Cilia- and flagella-associated protein 300 (CFAP300), Homo sapiens

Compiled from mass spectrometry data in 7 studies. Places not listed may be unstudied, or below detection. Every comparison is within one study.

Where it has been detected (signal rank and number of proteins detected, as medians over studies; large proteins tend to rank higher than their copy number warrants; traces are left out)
nasal epithelium ALI culture | no. 2400 of 4300 (1 study)
testis | no. 2800 of 5700 (1 study)
nasal epithelium ALI culture (Homo sapiens with Severe acute respiratory syndrome coronavirus 2) | no. 2500 of 4300 (1 study)
sperm | no. 3200 of 5000 (3 studies, 2000 to 3400)

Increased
differentiated vs undifferentiated, wild type — human SH-SY5Y neuroblastoma cells — 2.8-fold (n=3)

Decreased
STIL vs FOXJ1-negative epithelium — laser-microdissected epithelial cells from human fallopian tube lesions and high-grade serous carcinoma — quantified only in FOXJ1 negative (n=8)
p53 signature vs FOXJ1-negative epithelium — laser-microdissected epithelial cells from human fallopian tube lesions and high-grade serous carcinoma — quantified only in FOXJ1 negative (n=5)
invasive carcinoma vs FOXJ1-negative epithelium — laser-microdissected epithelial cells from human fallopian tube lesions and high-grade serous carcinoma — quantified only in FOXJ1 negative (n=6)

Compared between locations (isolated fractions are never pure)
FOXJ1-positive vs FOXJ1-negative epithelium — laser-microdissected epithelial cells from human fallopian tube lesions and high-grade serous carcinoma — 3.5-fold higher (n=25)